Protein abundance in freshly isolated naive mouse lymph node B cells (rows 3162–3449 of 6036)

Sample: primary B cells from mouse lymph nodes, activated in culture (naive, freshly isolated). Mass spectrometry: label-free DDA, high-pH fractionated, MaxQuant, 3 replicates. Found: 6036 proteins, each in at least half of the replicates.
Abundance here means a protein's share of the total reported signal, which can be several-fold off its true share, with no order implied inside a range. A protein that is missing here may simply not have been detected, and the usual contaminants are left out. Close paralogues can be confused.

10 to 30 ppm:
Abhd11 (sn-1-specific diacylglycerol lipase ABHD11); Abhd14b (Putative protein-lysine deacylase ABHD14B); Acad10 (Acyl-CoA dehydrogenase family member 10); Acsf3 (Malonate--CoA ligase ACSF3, mitochondrial); Acss2 (Acetyl-coenzyme A synthetase, cytoplasmic); Adam10 (Disintegrin and metalloproteinase domain-containing protein 10); Agpat3 (1-acyl-sn-glycerol-3-phosphate acyltransferase gamma); Aim2 (Interferon-inducible protein AIM2); Aldh6a1 (Methylmalonate-semialdehyde/malonate-semialdehyde dehydrogenase [acylating], mitochondrial); Anapc4 (Anaphase-promoting complex subunit 4); Angel2 (Protein angel homolog 2); Ap1s1 (AP-1 complex subunit sigma-1A); Apob (Apolipoprotein B-100); Arb2a (Cotranscriptional regulator ARB2A); Arid4b (AT-rich interactive domain-containing protein 4B); Arih2 (E3 ubiquitin-protein ligase ARIH2); Arl8b (ADP-ribosylation factor-like protein 8B); Armc1 (Armadillo repeat-containing protein 1); Atad2 (ATPase family AAA domain-containing protein 2); Atp6ap1 (V-type proton ATPase subunit S1); Bak1 (Bcl-2 homologous antagonist/killer); Bcap29 (B-cell receptor-associated protein 29); Bid (BH3-interacting domain death agonist); Bltp3b (Bridge-like lipid transfer protein family member 3B).
Bmp2k (BMP-2-inducible protein kinase); Bnip1 (Vesicle transport protein SEC20); Bpifa2 (BPI fold-containing family A member 2); Brd1 (Bromodomain-containing protein 1); Brd8 (Bromodomain-containing protein 8); Bud13 (BUD13 homolog); C1d (Nuclear nucleic acid-binding protein C1D); Casc3 (Protein CASC3); Casp2 (Caspase-2); Cblb (E3 ubiquitin-protein ligase CBL-B); Ccdc25 (Coiled-coil domain-containing protein 25); Ccdc88c (Protein Daple); Cdk12 (Cyclin-dependent kinase 12); Cenpv (Centromere protein V); Cers2 (Ceramide synthase 2); Chmp5 (Charged multivesicular body protein 5); Ciao3 (Cytosolic iron-sulfur assembly component 3); Ciz1 (CDKN1A interacting zinc finger protein 1); Clasp1 (CLIP-associating protein 1); Clcc1 (Chloride channel CLIC-like protein 1); Cnpy2 (Protein canopy homolog 2); Coa7 (Cytochrome c oxidase assembly factor 7); Cog4 (Conserved oligomeric Golgi complex subunit 4); Commd10 (COMM domain-containing protein 10).
Commd3 (COMM domain-containing protein 3); Commd4 (COMM domain-containing protein 4); Coq5 (2-methoxy-6-polyprenyl-1,4-benzoquinol methylase, mitochondrial); Csnk1g3 (Casein kinase I isoform gamma-3); Csprs (Component of Sp100-rs); Ctsd (Cathepsin D); Cwc25 (Pre-mRNA-splicing factor CWC25 homolog); Dad1 (Dolichyl-diphosphooligosaccharide--protein glycosyltransferase subunit DAD1); Dck (Deoxycytidine kinase); Ddx31 (ATP-dependent DNA helicase DDX31); Ddx50 (ATP-dependent RNA helicase DDX50); Dennd10 (DENN domain-containing protein 10); Dennd1c (DENN domain-containing protein 1C); Dgka (Diacylglycerol kinase alpha); Dhx34 (Probable ATP-dependent RNA helicase DHX34); Dhx37 (DEAH (Asp-Glu-Ala-His) box polypeptide 37); Dis3l (DIS3-like exonuclease 1); Dlgap4 (Disks large-associated protein 4); Dyrk1a (Dual specificity tyrosine-phosphorylation-regulated kinase 1A); Eef1akmt4-Ece2/Ece2 (EEF1AKMT4-ECE2 readthrough transcript protein); Ehmt1 (Histone-lysine N-methyltransferase EHMT1); Eif2b2 (Translation initiation factor eIF2B subunit beta); Emc2 (ER membrane protein complex subunit 2); Enoph1 (Enolase-phosphatase E1).
Entpd5 (Ectonucleoside triphosphate diphosphohydrolase 5); Ezh1 (Histone-lysine N-methyltransferase EZH1); Faf1 (FAS-associated factor 1); Fam162a (Protein FAM162A); Fbxo4 (F-box only protein 4); Fbxw11 (F-box/WD repeat-containing protein 11); Fcrl1 (Fc receptor-like protein 1); Fgr (Tyrosine-protein kinase Fgr); Fn3krp (Ketosamine-3-kinase); Frmd8 (FERM domain-containing protein 8); Fto (Alpha-ketoglutarate-dependent dioxygenase FTO); Fyn (Tyrosine-protein kinase Fyn); Galt (Galactose-1-phosphate uridylyltransferase); Gba2 (Non-lysosomal glucosylceramidase); Ggps1 (Geranylgeranyl pyrophosphate synthase); Gigyf1 (GRB10-interacting GYF protein 1); Gosr2 (Golgi SNAP receptor complex member 2); Gpatch8 (G patch domain-containing protein 8); Gss (Glutathione synthetase); Gstk1 (Glutathione S-transferase kappa 1); Gtf2a2 (Transcription initiation factor IIA subunit 2); Gtf3c5 (General transcription factor 3C polypeptide 5); Gusb (Beta-glucuronidase); Hars2 (Histidine--tRNA ligase, mitochondrial).
Hdac3 (Histone deacetylase 3); Hdhd2 (Haloacid dehalogenase-like hydrolase domain-containing protein 2); Hdhd5 (Haloacid dehalogenase-like hydrolase domain-containing 5); Hltf (Helicase-like transcription factor); Hmg20a (High mobility group protein 20A); Hypk (Huntingtin-interacting protein K); Icam2 (Intercellular adhesion molecule 2); Igf2r (Cation-independent mannose-6-phosphate receptor); Iscu (Iron-sulfur cluster assembly enzyme ISCU); Isg15 (Ubiquitin-like protein ISG15); Isoc2a (Isochorismatase domain-containing protein 2A); Kif21b (Kinesin-like protein KIF21B); Klf13 (Krueppel-like factor 13); Klhl6 (Kelch-like protein 6); Kmt2b (Histone-lysine N-methyltransferase 2B); Kmt2d (Histone-lysine N-methyltransferase 2D); Kti12 (Protein KTI12 homolog); Kyat3 (Kynurenine--oxoglutarate transaminase 3); Lamtor2 (Ragulator complex protein LAMTOR2); Lck (Proto-oncogene tyrosine-protein kinase LCK); Ldah (Lipid droplet-associated hydrolase); Letmd1 (LETM1 domain-containing protein 1); Lig1 (DNA ligase 1); Limk2 (LIM domain kinase 2).
Lrpap1 (Alpha-2-macroglobulin receptor-associated protein); Ly75 (Lymphocyte antigen 75); Mak16 (Protein MAK16 homolog); Map3k5 (Mitogen-activated protein kinase kinase kinase 5); Map4k4 (Mitogen-activated protein kinase kinase kinase kinase 4); Mapk12 (Mitogen-activated protein kinase 12); Mbd3 (Methyl-CpG-binding domain protein 3); Mcrip1 (Mapk-regulated corepressor-interacting protein 1); Mcu (Calcium uniporter protein, mitochondrial); Mcur1 (Mitochondrial calcium uniporter regulator 1); Med1 (Mediator of RNA polymerase II transcription subunit 1); Med14 (Mediator of RNA polymerase II transcription subunit 14); Med6 (Mediator of RNA polymerase II transcription subunit 6); Memo1 (Protein MEMO1); Mindy2 (Ubiquitin carboxyl-terminal hydrolase MINDY-2); Mmut (Methylmalonyl-CoA mutase, mitochondrial); Mnat1 (CDK-activating kinase assembly factor MAT1); Morc2a (ATPase MORC2A); Mov10 (Putative helicase MOV-10); Mpdu1 (Mannose-P-dolichol utilization defect 1 protein); Mphosph8 (M-phase phosphoprotein 8); Mrpl11 (Large ribosomal subunit protein uL11m); Mrpl22 (Large ribosomal subunit protein uL22m); Mrpl38 (Large ribosomal subunit protein mL38).
Mrpl9 (Large ribosomal subunit protein bL9m); Mrps27 (Small ribosomal subunit protein mS27); Mrps34 (Small ribosomal subunit protein mS34); Mrps9 (Small ribosomal subunit protein uS9m); Mtmr6 (Phosphatidylinositol-3,5-bisphosphate 3-phosphatase MTMR6); Myadm (Myeloid-associated differentiation marker); Myd88 (Myeloid differentiation primary response protein MyD88); Myl4 (Myosin light chain 4); Nagk (N-acetyl-D-glucosamine kinase); Ncln (BOS complex subunit NCLN); Ncstn (Nicastrin); Ndufb6 (NADH dehydrogenase [ubiquinone] 1 beta subcomplex subunit 6); Ndufb8 (NADH dehydrogenase [ubiquinone] 1 beta subcomplex subunit 8, mitochondrial); Ndufs4 (NADH dehydrogenase [ubiquinone] iron-sulfur protein 4, mitochondrial); Nfkbia (NF-kappa-B inhibitor alpha); Nip7 (60S ribosome subunit biogenesis protein NIP7 homolog); Noc2l (Nucleolar complex protein 2 homolog); Nol9 (Polynucleotide 5'-hydroxyl-kinase NOL9); Nom1 (Nucleolar MIF4G domain-containing protein 1); Nqo2 (Ribosyldihydronicotinamide dehydrogenase [quinone]); Nsmaf (Protein FAN); Nsrp1 (Nuclear speckle splicing regulatory protein 1); Nsun5 (28S rRNA (cytosine-C(5))-methyltransferase); Ntpcr (Cancer-related nucleoside-triphosphatase homolog).
Oas3 (2'-5'-oligoadenylate synthase 3); Oasl1 (2'-5'-oligoadenylate synthase-like protein 1); Odr4 (Protein odr-4 homolog); Oga (Protein O-GlcNAcase); Pakap (PALM2-AKAP2 fusion protein); Pars2 (Probable proline--tRNA ligase, mitochondrial); Pdp1 ([Pyruvate dehydrogenase [acetyl-transferring]]-phosphatase 1, mitochondrial); Pdpk1 (3-phosphoinositide-dependent protein kinase 1); Pfkfb4 (6-phosphofructo-2-kinase/fructose-2,6-bisphosphatase 4); Phf14 (PHD finger protein 14); Phf23 (PHD finger protein 23); Phykpl (5-phosphohydroxy-L-lysine phospho-lyase); Pi4kb (Phosphatidylinositol 4-kinase beta); Pik3c2b (Phosphatidylinositol-4-phosphate 3-kinase catalytic subunit type 2 beta); Pikfyve (1-phosphatidylinositol 3-phosphate 5-kinase); Pip4p1 (Type 1 phosphatidylinositol 4,5-bisphosphate 4-phosphatase); Pkp1 (Plakophilin-1); Plcb2 (1-phosphatidylinositol 4,5-bisphosphate phosphodiesterase beta-2); Pno1 (RNA-binding protein PNO1); Pnpo (Pyridoxine-5'-phosphate oxidase); Polr1c (DNA-directed RNA polymerases I and III subunit RPAC1); Polr1f (DNA-directed RNA polymerase I subunit RPA43); Pon2 (Serum paraoxonase/arylesterase 2); Pou2af1 (POU domain class 2-associating factor 1).
Ppox (Protoporphyrinogen oxidase); Prdm2 (PR domain zinc finger protein 2); Psmf1 (Proteasome inhibitor PI31 subunit); Psmg3 (Proteasome assembly chaperone 3); Pstpip1 (Proline-serine-threonine phosphatase-interacting protein 1); Ptges2 (Prostaglandin E synthase 2); Q8R3Y5 (Uncharacterized protein C19orf47 homolog); Q9CRC3 (UPF0235 protein C15orf40 homolog); Rab22a (Ras-related protein Rab-22A); Rabep1 (Rab GTPase-binding effector protein 1); Ralgapb (Ral GTPase-activating protein subunit beta); Ramac (RNA guanine-N7 methyltransferase activating subunit); Rars2 (Probable arginine--tRNA ligase, mitochondrial); Rbm42 (RNA-binding protein 42); Rbm7 (RNA-binding protein 7); Rdh11 (Retinol dehydrogenase 11); Renbp (N-acylglucosamine 2-epimerase); Rexo2 (Oligoribonuclease, mitochondrial); Ripk1 (Receptor-interacting serine/threonine-protein kinase 1); Rmi2 (RecQ-mediated genome instability protein 2); Rnaseh2c (Ribonuclease H2 subunit C); Rp2 (Protein XRP2); Rpf2 (Ribosome production factor 2 homolog); Rpl22l1 (Ribosomal protein eL22-like 1).
Rplp1 (Large ribosomal subunit protein P1); Rpp40 (Ribonuclease P protein subunit p40); Rps6kb2 (Ribosomal protein S6 kinase beta-2); Rubcn (Run domain Beclin-1-interacting and cysteine-rich domain-containing protein); Scfd2 (Sec1 family domain-containing protein 2); Sdf2 (Stromal cell-derived factor 2); Sec11c (Signal peptidase complex catalytic subunit SEC11C); Sel1l (Protein sel-1 homolog 1); Selenoo (Protein adenylyltransferase SelO, mitochondrial); Sepsecs (O-phosphoseryl-tRNA(Sec) selenium transferase); Sfswap (Splicing factor, suppressor of white-apricot homolog); Sfxn2 (Sideroflexin-2); Sh3glb2 (Endophilin-B2); Sirt1 (NAD-dependent protein deacetylase sirtuin-1); Slc3a2 (Amino acid transporter heavy chain SLC3A2); Slu7 (Pre-mRNA-splicing factor SLU7); Slx9 (Ribosome biogenesis protein SLX9 homolog); Smg6 (Telomerase-binding protein EST1A); Smg8 (Nonsense-mediated mRNA decay factor SMG8); Snrnp27 (U4/U6.U5 small nuclear ribonucleoprotein 27 kDa protein); Spg21 (Maspardin); Spice1 (Spindle and centriole-associated protein 1); Sptlc2 (Serine palmitoyltransferase 2); Sqstm1 (Sequestosome-1).
Ssh2 (Protein phosphatase Slingshot homolog 2); Stard5 (StAR-related lipid transfer protein 5); Suds3 (Sin3 histone deacetylase corepressor complex component SDS3); Syne2 (Nesprin-2); Syvn1 (E3 ubiquitin-protein ligase synoviolin); Taf1 (Transcription initiation factor TFIID subunit 1); Tamm41 (Phosphatidate cytidylyltransferase, mitochondrial); Tapt1 (Transmembrane anterior posterior transformation protein 1); Tbcc (Tubulin-specific chaperone C); Thoc3 (THO complex subunit 3); Tia1 (Cytotoxic granule associated RNA binding protein TIA1); Timm10 (Mitochondrial import inner membrane translocase subunit Tim10); Tjap1 (Tight junction-associated protein 1); Tmem168 (Transmembrane protein 168); Tmx2 (Thioredoxin-related transmembrane protein 2); Tollip (Toll-interacting protein); Tox4 (TOX high mobility group box family member 4); Trappc13 (Trafficking protein particle complex subunit 13); Trappc2l (Trafficking protein particle complex subunit 2-like protein); Trim59 (Tripartite motif-containing protein 59); Trmt61a (tRNA (adenine(58)-N(1))-methyltransferase catalytic subunit TRMT61A); Tsc2 (Tuberin); Ttc1 (Tetratricopeptide repeat protein 1); Ttc7a (Tetratricopeptide repeat protein 7A).
Ubac2 (Ubiquitin-associated domain-containing protein 2); Ube2q1 (Ubiquitin-conjugating enzyme E2 Q1); Ube4a (Ubiquitin conjugation factor E4 A); Ubfd1 (Ubiquitin domain-containing protein UBFD1); Ubxn4 (UBX domain-containing protein 4); Ufsp2 (Ufm1-specific protease 2); Uhrf2 (E3 ubiquitin-protein ligase UHRF2); Unk (RING finger protein unkempt homolog); Upf3b (UPF3 regulator of nonsense transcripts homolog B (yeast)); Urb2 (URB2 ribosome biogenesis 2 homolog (S. cerevisiae)); Usf1 (Upstream stimulatory factor 1); Usp8 (Ubiquitin carboxyl-terminal hydrolase 8); Utp11 (Probable U3 small nucleolar RNA-associated protein 11); Utp4 (U3 small nucleolar RNA-associated protein 4 homolog); Vipas39 (Spermatogenesis-defective protein 39 homolog); Wdr48 (WD repeat-containing protein 48); Wdr55 (WD repeat-containing protein 55); Wdr73 (Integrator complex assembly factor WDR73); Wdr76 (WD repeat-containing protein 76); Xpc (DNA repair protein complementing XP-C cells homolog); Yeats4 (YEATS domain-containing protein 4); Zgpat (Zinc finger CCCH-type with G patch domain-containing protein); Znf622 (Cytoplasmic 60S subunit biogenesis factor ZNF622); Znf800 (Zinc finger protein 800).